Title: CHLRE_12g529950v5 MI domain-containing protein in Chlamydomonas reinhardtii

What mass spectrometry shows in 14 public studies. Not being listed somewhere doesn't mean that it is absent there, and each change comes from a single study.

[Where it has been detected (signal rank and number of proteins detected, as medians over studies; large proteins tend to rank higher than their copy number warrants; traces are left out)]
* cultured cells	#570 of 2600 (12 studies, middle half 460 to 640)

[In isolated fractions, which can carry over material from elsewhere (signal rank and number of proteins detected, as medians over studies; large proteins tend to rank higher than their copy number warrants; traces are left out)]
* cultured cells, membranes	#510 of 1800 (1 study)
* cultured cells, thylakoids	#640 of 2200 (1 study)